# Cyclic pyranopterin monophosphate synthase (moaC), Pseudomonas putida [Q88NC0]

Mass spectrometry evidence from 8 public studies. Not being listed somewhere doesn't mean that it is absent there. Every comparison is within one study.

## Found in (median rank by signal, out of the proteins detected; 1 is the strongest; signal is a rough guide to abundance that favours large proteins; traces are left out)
* cultured cells: #1000 of 2100 (7 studies, 660 to 1700)

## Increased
* Pseudomonas putida KT2440 CRISPRi strains engineered for isoprenol production | CRISPRi PP_0368+PP_0751+PP_0812 vs control strain | 2.3x (n=3)
* Pseudomonas putida KT2440 cells in early exponential growth | 30 mM NaF vs no NaF in PP_3125 deletion | 1.8x (n=3)
* Pseudomonas putida KT2440 cells in early exponential growth | 0.2 mM NaF vs no NaF in crcB deletion | 1.8x (n=3)

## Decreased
* Pseudomonas putida KT2440 engineered strain 2595 | 48 h vs 8 h in deepwell plates | 2.5x (n=3)